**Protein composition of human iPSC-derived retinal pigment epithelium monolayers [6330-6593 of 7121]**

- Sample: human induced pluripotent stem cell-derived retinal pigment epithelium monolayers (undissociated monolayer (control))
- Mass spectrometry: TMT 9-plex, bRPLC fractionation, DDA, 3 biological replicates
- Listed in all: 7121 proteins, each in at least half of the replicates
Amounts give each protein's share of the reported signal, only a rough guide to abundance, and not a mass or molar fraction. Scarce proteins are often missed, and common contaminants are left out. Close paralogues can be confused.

| rank | symbol | protein name | share (ppm) |
| --- | --- | --- | --- |
| 6330 | BRSK2 | Serine/threonine-protein kinase BRSK2 | 7.3 |
| 6331 | PIP5K1A | Phosphatidylinositol 4-phosphate 5-kinase type-1 alpha | 7.2 |
| 6332 | MED15 | Mediator of RNA polymerase II transcription subunit 15 | 7.2 |
| 6333 | SLC8A3 | Sodium/calcium exchanger 3 | 7.2 |
| 6334 | YIPF4 | Protein YIPF4 | 7.2 |
| 6335 | WIPF2 | WAS/WASL-interacting protein family member 2 | 7.2 |
| 6336 | ZNHIT2 | Zinc finger HIT domain-containing protein 2 | 7.2 |
| 6337 | KHNYN | Protein KHNYN | 7.2 |
| 6338 | POLE4 | DNA polymerase epsilon subunit 4 | 7.2 |
| 6339 | CCNDBP1 | Cyclin-D1-binding protein 1 | 7.2 |
| 6340 | FAM193A | Protein FAM193A | 7.2 |
| 6341 | IFT22 | Intraflagellar transport protein 22 homolog | 7.2 |
| 6342 | NCOA4 | Nuclear receptor coactivator 4 | 7.2 |
| 6343 | UBE2B | Ubiquitin-conjugating enzyme E2 B | 7.2 |
| 6344 | ZDHHC2 | Palmitoyltransferase ZDHHC2 | 7.2 |
| 6345 | WEE1 | Wee1-like protein kinase | 7.1 |
| 6346 | CDKN2AIPNL | CDKN2AIP N-terminal-like protein | 7.1 |
| 6347 | MOCS2 | Molybdopterin synthase catalytic subunit | 7.1 |
| 6348 | SLC47A1 | Multidrug and toxin extrusion protein 1 | 7.1 |
| 6349 | BBS1 | BBSome complex member BBS1 | 7.1 |
| 6350 | DDX52 | Probable ATP-dependent RNA helicase DDX52 | 7.1 |
| 6351 | ATP9B | Probable phospholipid-transporting ATPase IIB | 7 |
| 6352 | TRNAU1AP | tRNA selenocysteine 1-associated protein 1 | 7 |
| 6353 | LMF1 | Lipase maturation factor 1 | 7 |
| 6354 | TRIM68 | E3 ubiquitin-protein ligase TRIM68 | 7 |
| 6355 | UBAC2 | Ubiquitin-associated domain-containing protein 2 | 7 |
| 6356 | MID1 | E3 ubiquitin-protein ligase Midline-1 | 7 |
| 6357 | RNF146 | E3 ubiquitin-protein ligase RNF146 | 7 |
| 6358 | WLS | Protein wntless homolog | 7 |
| 6359 | FNIP1 | Folliculin-interacting protein 1 | 7 |
| 6360 | PLA2G12A | Group XIIA secretory phospholipase A2 | 7 |
| 6361 | MAPKAPK5 | MAP kinase-activated protein kinase 5 | 7 |
| 6362 | KMT2C | Histone-lysine N-methyltransferase 2C | 7 |
| 6363 | TMEM181 | Transmembrane protein 181 | 6.9 |
| 6364 | KIF16B | Kinesin-like protein KIF16B | 6.9 |
| 6365 | LRCH3 | DISP complex protein LRCH3 | 6.9 |
| 6366 | LTBP4 | Latent-transforming growth factor beta-binding protein 4 | 6.9 |
| 6367 | TNK1 | Non-receptor tyrosine-protein kinase TNK1 | 6.9 |
| 6368 | CNST | Consortin | 6.9 |
| 6369 | RTL8A/RTL8C/RTL8B | Retrotransposon Gag-like protein 8A | 6.9 |
| 6370 | MED18 | Mediator of RNA polymerase II transcription subunit 18 | 6.9 |
| 6371 | ARRB2 | Beta-arrestin-2 | 6.9 |
| 6372 | ERC2 | ERC protein 2 | 6.9 |
| 6373 | FAM171A1 | Protein FAM171A1 | 6.9 |
| 6374 | JADE1 | Protein Jade-1 | 6.9 |
| 6375 | GRIP1 | Glutamate receptor-interacting protein 1 | 6.9 |
| 6376 | VMP1 | Vacuole membrane protein 1 | 6.9 |
| 6377 | ERBB4 | Receptor tyrosine-protein kinase erbB-4 | 6.8 |
| 6378 | ASCC1 | Activating signal cointegrator 1 complex subunit 1 | 6.8 |
| 6379 | ATAD2 | ATPase family AAA domain-containing protein 2 | 6.8 |
| 6380 | IL1RAP | Interleukin-1 receptor accessory protein | 6.8 |
| 6381 | KRIT1 | Krev interaction trapped protein 1 | 6.8 |
| 6382 | POLR3H | DNA-directed RNA polymerase III subunit RPC8 | 6.8 |
| 6383 | SVBP | Small vasohibin-binding protein | 6.8 |
| 6384 | TIMM22 | Mitochondrial import inner membrane translocase subunit Tim22 | 6.8 |
| 6385 | SH3BP1 | SH3 domain-binding protein 1 | 6.8 |
| 6386 | TRANK1 | TPR and ankyrin repeat-containing protein 1 | 6.8 |
| 6387 | MGARP | Protein MGARP | 6.8 |
| 6388 | LMBRD2 | G-protein coupled receptor-associated protein LMBRD2 | 6.8 |
| 6389 | SOS1 | Son of sevenless homolog 1 | 6.8 |
| 6390 | CEP43 | Centrosomal protein 43 | 6.8 |
| 6391 | COX18 | Cytochrome c oxidase assembly protein COX18, mitochondrial | 6.8 |
| 6392 | MGAT1 | Alpha-1,3-mannosyl-glycoprotein 2-beta-N-acetylglucosaminyltransferase | 6.8 |
| 6393 | PCDHGC3 | Protocadherin gamma-C3 | 6.8 |
| 6394 | DCUN1D3 | DCN1-like protein 3 | 6.7 |
| 6395 | FEZ2 | Fasciculation and elongation protein zeta-2 | 6.7 |
| 6396 | KAT2B | Histone acetyltransferase KAT2B | 6.7 |
| 6397 | CAAP1 | Caspase activity and apoptosis inhibitor 1 | 6.7 |
| 6398 | ELOVL7 | Very long chain fatty acid elongase 7 | 6.7 |
| 6399 | INTS9 | Integrator complex subunit 9 | 6.7 |
| 6400 | SSH1 | Protein phosphatase Slingshot homolog 1 | 6.7 |
| 6401 | HEATR6 | HEAT repeat-containing protein 6 | 6.7 |
| 6402 | CERS2 | Ceramide synthase 2 | 6.7 |
| 6403 | TMEM94 | Transmembrane protein 94 | 6.7 |
| 6404 | MRAS | Ras-related protein M-Ras | 6.7 |
| 6405 | USP3 | Ubiquitin carboxyl-terminal hydrolase 3 | 6.7 |
| 6406 | SLC7A6OS | Probable RNA polymerase II nuclear localization protein SLC7A6OS | 6.7 |
| 6407 | NOB1 | RNA-binding protein NOB1 | 6.7 |
| 6408 | HAUS5 | HAUS augmin-like complex subunit 5 | 6.6 |
| 6409 | PXMP4 | Peroxisomal membrane protein 4 | 6.6 |
| 6410 | HACD1 | Very-long-chain (3R)-3-hydroxyacyl-CoA dehydratase 1 | 6.6 |
| 6411 | DTD2 | D-aminoacyl-tRNA deacylase 2 | 6.6 |
| 6412 | TSEN54 | tRNA-splicing endonuclease subunit Sen54 | 6.6 |
| 6413 | USP54 | Ubiquitin carboxyl-terminal hydrolase 54 | 6.6 |
| 6414 | OMA1 | Metalloendopeptidase OMA1, mitochondrial | 6.6 |
| 6415 | YDJC | Carbohydrate deacetylase | 6.6 |
| 6416 | CAMKK2 | Calcium/calmodulin-dependent protein kinase kinase 2 | 6.6 |
| 6417 | SMG5 | Nonsense-mediated mRNA decay factor SMG5 | 6.6 |
| 6418 | TSKU | Tsukushi | 6.6 |
| 6419 | CLCN2 | Chloride channel protein 2 | 6.6 |
| 6420 | MORF4L2 | Mortality factor 4-like protein 2 | 6.6 |
| 6421 | ZC3H8 | Zinc finger CCCH domain-containing protein 8 | 6.5 |
| 6422 | RPUSD3 | Mitochondrial mRNA pseudouridine synthase RPUSD3 | 6.5 |
| 6423 | SNRPE | Small nuclear ribonucleoprotein E | 6.5 |
| 6424 | MED30 | Mediator of RNA polymerase II transcription subunit 30 | 6.5 |
| 6425 | SSBP3 | Single-stranded DNA-binding protein 3 | 6.5 |
| 6426 | MRPS17 | Small ribosomal subunit protein uS17m | 6.5 |
| 6427 | CCT6B | T-complex protein 1 subunit zeta-2 | 6.5 |
| 6428 | C15orf40 | UPF0235 protein C15orf40 | 6.5 |
| 6429 | ZFYVE9 | Zinc finger FYVE domain-containing protein 9 | 6.5 |
| 6430 | KBTBD7 | Kelch repeat and BTB domain-containing protein 7 | 6.4 |
| 6431 | WDR89 | WD repeat-containing protein 89 | 6.4 |
| 6432 | LZTR1 | Leucine-zipper-like transcriptional regulator 1 | 6.4 |
| 6433 | ANKRD52 | Serine/threonine-protein phosphatase 6 regulatory ankyrin repeat subunit C | 6.4 |
| 6434 | TUBGCP5 | Gamma-tubulin complex component 5 | 6.4 |
| 6435 | PLAT | Tissue-type plasminogen activator | 6.4 |
| 6436 | NFKBIB | NF-kappa-B inhibitor beta | 6.4 |
| 6437 | UBE2D1/UBE2D4 | Ubiquitin-conjugating enzyme E2 D1 | 6.4 |
| 6438 | DHX35 | Probable ATP-dependent RNA helicase DHX35 | 6.4 |
| 6439 | KLHL5 | Kelch-like protein 5 | 6.4 |
| 6440 | GNA12 | Guanine nucleotide-binding protein subunit alpha-12 | 6.4 |
| 6441 | CBX4 | E3 SUMO-protein ligase CBX4 | 6.3 |
| 6442 | TMEM101 | Transmembrane protein 101 | 6.3 |
| 6443 | TXNL4B | Thioredoxin-like protein 4B | 6.3 |
| 6444 | GAS2 | Growth arrest-specific protein 2 | 6.3 |
| 6445 | NECAB2 | N-terminal EF-hand calcium-binding protein 2 | 6.3 |
| 6446 | UQCC3 | Ubiquinol-cytochrome-c reductase complex assembly factor 3 | 6.3 |
| 6447 | RXRB | Retinoic acid receptor RXR-beta | 6.3 |
| 6448 | ZNF280C | Zinc finger protein 280C | 6.3 |
| 6449 | AKAP1 | A-kinase anchor protein 1, mitochondrial | 6.3 |
| 6450 | KDM6A | Lysine-specific demethylase 6A | 6.3 |
| 6451 | MADD | MAP kinase-activating death domain protein | 6.3 |
| 6452 | DNAJB9 | DnaJ homolog subfamily B member 9 | 6.3 |
| 6453 | ANAPC2 | Anaphase-promoting complex subunit 2 | 6.3 |
| 6454 | SLC13A3 | Na(+)/dicarboxylate cotransporter 3 | 6.3 |
| 6455 | BET1L | BET1-like protein | 6.3 |
| 6456 | DAB2IP | Disabled homolog 2-interacting protein | 6.3 |
| 6457 | DIAPH3 | Protein diaphanous homolog 3 | 6.3 |
| 6458 | MSL1 | Male-specific lethal 1 homolog | 6.3 |
| 6459 | MGAT2 | Alpha-1,6-mannosyl-glycoprotein 2-beta-N-acetylglucosaminyltransferase | 6.2 |
| 6460 | TLK1 | Serine/threonine-protein kinase tousled-like 1 | 6.2 |
| 6461 | WDR13 | WD repeat-containing protein 13 | 6.2 |
| 6462 | LIMK1 | LIM domain kinase 1 | 6.2 |
| 6463 | TRAPPC13 | Trafficking protein particle complex subunit 13 | 6.2 |
| 6464 | PPP1R11 | E3 ubiquitin-protein ligase PPP1R11 | 6.2 |
| 6465 | ZNF516 | Zinc finger protein 516 | 6.2 |
| 6466 | PRIM2 | DNA primase large subunit | 6.2 |
| 6467 | TMEM104 | Transmembrane protein 104 | 6.2 |
| 6468 | COL6A6 | Collagen alpha-6(VI) chain | 6.2 |
| 6469 | ARB2A | Cotranscriptional regulator ARB2A | 6.2 |
| 6470 | INTS1 | Integrator complex subunit 1 | 6.2 |
| 6471 | SH3RF1 | E3 ubiquitin-protein ligase SH3RF1 | 6.2 |
| 6472 | STN1 | CST complex subunit STN1 | 6.2 |
| 6473 | ARHGAP23 | Rho GTPase-activating protein 23 | 6.2 |
| 6474 | FOXK2 | Forkhead box protein K2 | 6.1 |
| 6475 | NOTCH3 | Neurogenic locus notch homolog protein 3 | 6.1 |
| 6476 | KDELR1/KDELR2 | ER lumen protein-retaining receptor 1 | 6.1 |
| 6477 | FLRT2 | Leucine-rich repeat transmembrane protein FLRT2 | 6.1 |
| 6478 | TBC1D20 | TBC1 domain family member 20 | 6.1 |
| 6479 | PLPP6 | Polyisoprenoid diphosphate/phosphate phosphohydrolase PLPP6 | 6.1 |
| 6480 | DYM | Dymeclin | 6.1 |
| 6481 | FNIP2 | Folliculin-interacting protein 2 | 6.1 |
| 6482 | UXT | Protein UXT | 6.1 |
| 6483 | TLE3 | Transducin-like enhancer protein 3 | 6.1 |
| 6484 | CDKN1B | Cyclin-dependent kinase inhibitor 1B | 6.1 |
| 6485 | CMTM6 | CKLF-like MARVEL transmembrane domain-containing protein 6 | 6 |
| 6486 | EVI5L | EVI5-like protein | 6 |
| 6487 | AMOTL2 | Angiomotin-like protein 2 | 6 |
| 6488 | FAM193B | Protein FAM193B | 6 |
| 6489 | CIP2A | Protein CIP2A | 6 |
| 6490 | RFX5 | DNA-binding protein RFX5 | 6 |
| 6491 | PHF20L1 | PHD finger protein 20-like protein 1 | 6 |
| 6492 | SUMF1 | Formylglycine-generating enzyme | 6 |
| 6493 | ZNF768 | Zinc finger protein 768 | 6 |
| 6494 | SNX14 | Sorting nexin-14 | 5.9 |
| 6495 | HMBOX1 | Homeobox-containing protein 1 | 5.9 |
| 6496 | ROBO2 | Roundabout homolog 2 | 5.9 |
| 6497 | LCMT2 | tRNA wybutosine-synthesizing protein 4 | 5.9 |
| 6498 | UQCC6 | Ubiquinol-cytochrome c reductase complex assembly factor 6 | 5.9 |
| 6499 | RRP7A/RRP7BP | Ribosomal RNA-processing protein 7 homolog A | 5.9 |
| 6500 | USF2 | Upstream stimulatory factor 2 | 5.9 |
| 6501 | DDR1 | Epithelial discoidin domain-containing receptor 1 | 5.9 |
| 6502 | NPTXR | Neuronal pentraxin receptor | 5.9 |
| 6503 | HEPH | Hephaestin | 5.9 |
| 6504 | GTPBP6 | Putative GTP-binding protein 6 | 5.9 |
| 6505 | OCA2 | P protein | 5.8 |
| 6506 | SSBP2 | Single-stranded DNA-binding protein 2 | 5.8 |
| 6507 | INTS2 | Integrator complex subunit 2 | 5.8 |
| 6508 | CCNL1 | Cyclin-L1 | 5.8 |
| 6509 | ADCY9 | Adenylate cyclase type 9 | 5.8 |
| 6510 | MINK1 | Misshapen-like kinase 1 | 5.8 |
| 6511 | CPSF3 | Cleavage and polyadenylation specificity factor subunit 3 | 5.8 |
| 6512 | EMSY | BRCA2-interacting transcriptional repressor EMSY | 5.8 |
| 6513 | SENP1 | Sentrin-specific protease 1 | 5.8 |
| 6514 | RAPGEF2 | Rap guanine nucleotide exchange factor 2 | 5.8 |
| 6515 | GPR89A/GPR89B | Golgi pH regulator A | 5.8 |
| 6516 | PHKA2 | Phosphorylase b kinase regulatory subunit alpha, liver isoform | 5.8 |
| 6517 | EPB41L4B | Band 4.1-like protein 4B | 5.8 |
| 6518 | CPT1C | Palmitoyl thioesterase CPT1C | 5.8 |
| 6519 | NYNRIN | Protein NYNRIN | 5.8 |
| 6520 | SPOUT1 | 28S rRNA (uridine-N(3))-methyltransferase | 5.8 |
| 6521 | SLC25A25 | Mitochondrial adenyl nucleotide antiporter SLC25A25 | 5.8 |
| 6522 | CBLL1 | E3 ubiquitin-protein ligase Hakai | 5.7 |
| 6523 | ADPRH | ADP-ribosylhydrolase ARH1 | 5.7 |
| 6524 | PCMTD1 | Protein-L-isoaspartate O-methyltransferase domain-containing protein 1 | 5.7 |
| 6525 | FSTL3 | Follistatin-related protein 3 | 5.7 |
| 6526 | KIFC1 | Kinesin-like protein KIFC1 | 5.7 |
| 6527 | DHX34 | Probable ATP-dependent RNA helicase DHX34 | 5.7 |
| 6528 | SEMA4C | Semaphorin-4C | 5.7 |
| 6529 | NCAPH2 | Condensin-2 complex subunit H2 | 5.7 |
| 6530 | C19orf25 | UPF0449 protein C19orf25 | 5.7 |
| 6531 | FLYWCH2 | FLYWCH family member 2 | 5.7 |
| 6532 | SSNA1 | Microtubule nucleation factor SSNA1 | 5.7 |
| 6533 | CHD3 | Chromodomain-helicase-DNA-binding protein 3 | 5.7 |
| 6534 | DNAJB2 | DnaJ homolog subfamily B member 2 | 5.7 |
| 6535 | NPHP3 | Nephrocystin-3 | 5.7 |
| 6536 | C2CD2 | C2 domain-containing protein 2 | 5.7 |
| 6537 | TMEM259 | Membralin | 5.7 |
| 6538 | SELENOK | Selenoprotein K | 5.7 |
| 6539 | CAVIN2 | Caveolae-associated protein 2 | 5.7 |
| 6540 | TMEM126B | Complex I assembly factor TMEM126B, mitochondrial | 5.7 |
| 6541 | OSTC | Oligosaccharyltransferase complex subunit OSTC | 5.6 |
| 6542 | PRKN | E3 ubiquitin-protein ligase parkin | 5.6 |
| 6543 | PNMA2 | Paraneoplastic antigen Ma2 | 5.6 |
| 6544 | OGFRL1 | Opioid growth factor receptor-like protein 1 | 5.6 |
| 6545 | DPH2 | 2-(3-amino-3-carboxypropyl)histidine synthase subunit 2 | 5.6 |
| 6546 | CLSTN3 | Calsyntenin-3 | 5.6 |
| 6547 | SPTY2D1 | Protein SPT2 homolog | 5.6 |
| 6548 | PHLPP2 | PH domain leucine-rich repeat-containing protein phosphatase 2 | 5.6 |
| 6549 | MICU3 | Calcium uptake protein 3, mitochondrial | 5.6 |
| 6550 | GEM | GTP-binding protein GEM | 5.5 |
| 6551 | RECK | Reversion-inducing cysteine-rich protein with Kazal motifs | 5.5 |
| 6552 | RNASE1 | Ribonuclease pancreatic | 5.5 |
| 6553 | MIGA2 | Mitoguardin 2 | 5.5 |
| 6554 | RNASEL | 2-5A-dependent ribonuclease | 5.5 |
| 6555 | ABRAXAS1 | BRCA1-A complex subunit Abraxas 1 | 5.5 |
| 6556 | NABP2/NABP1 | SOSS complex subunit B1 | 5.5 |
| 6557 | ZDHHC7 | Palmitoyltransferase ZDHHC7 | 5.5 |
| 6558 | ENTPD8 | Ectonucleoside triphosphate diphosphohydrolase 8 | 5.5 |
| 6559 | TBC1D9 | TBC1 domain family member 9 | 5.5 |
| 6560 | SLC25A26 | Mitochondrial S-adenosylmethionine carrier protein | 5.5 |
| 6561 | RPAP1 | RNA polymerase II-associated protein 1 | 5.4 |
| 6562 | TYW3 | tRNA wybutosine-synthesizing protein 3 homolog | 5.4 |
| 6563 | CNTNAP3/CNTNAP3B | Contactin-associated protein-like 3 | 5.4 |
| 6564 | SMOC1 | SPARC-related modular calcium-binding protein 1 | 5.4 |
| 6565 | SMPD2 | Sphingomyelin phosphodiesterase 2 | 5.4 |
| 6566 | AKAP5 | A-kinase anchor protein 5 | 5.4 |
| 6567 | TNFRSF1A | Tumor necrosis factor receptor superfamily member 1A | 5.4 |
| 6568 | CARNMT1 | Carnosine N-methyltransferase | 5.4 |
| 6569 | NAF1 | H/ACA ribonucleoprotein complex non-core subunit NAF1 | 5.4 |
| 6570 | BMP2 | Bone morphogenetic protein 2 | 5.4 |
| 6571 | RANBP10 | Ran-binding protein 10 | 5.4 |
| 6572 | APLP1 | Amyloid beta precursor like protein 1 | 5.4 |
| 6573 | RAB11FIP5 | Rab11 family-interacting protein 5 | 5.4 |
| 6574 | AREL1 | Apoptosis-resistant E3 ubiquitin protein ligase 1 | 5.4 |
| 6575 | TBC1D14 | TBC1 domain family member 14 | 5.4 |
| 6576 | SCAPER | S phase cyclin A-associated protein in the endoplasmic reticulum | 5.4 |
| 6577 | KCTD3 | BTB/POZ domain-containing protein KCTD3 | 5.4 |
| 6578 | PFDN4 | Prefoldin subunit 4 | 5.4 |
| 6579 | FAM234B | Protein FAM234B | 5.4 |
| 6580 | EZH2 | Histone-lysine N-methyltransferase EZH2 | 5.3 |
| 6581 | SLC37A4 | Glucose-6-phosphate exchanger SLC37A4 | 5.3 |
| 6582 | GNG2 | Guanine nucleotide-binding protein G(I)/G(S)/G(O) subunit gamma-2 | 5.3 |
| 6583 | GNPTG | N-acetylglucosamine-1-phosphotransferase subunit gamma | 5.3 |
| 6584 | CD82 | CD82 antigen | 5.3 |
| 6585 | CCDC137 | Coiled-coil domain-containing protein 137 | 5.3 |
| 6586 | BRAT1 | Integrator complex assembly factor BRAT1 | 5.3 |
| 6587 | CDK12 | Cyclin-dependent kinase 12 | 5.3 |
| 6588 | TUFT1 | Tuftelin | 5.3 |
| 6589 | FHL3 | Four and a half LIM domains protein 3 | 5.3 |
| 6590 | PENK | Proenkephalin-A | 5.3 |
| 6591 | GABPB2 | GA-binding protein subunit beta-2 | 5.3 |
| 6592 | ZNF304/ZNF134 | Zinc finger protein 304 | 5.3 |
| 6593 | CUSTOS | Protein CUSTOS | 5.2 |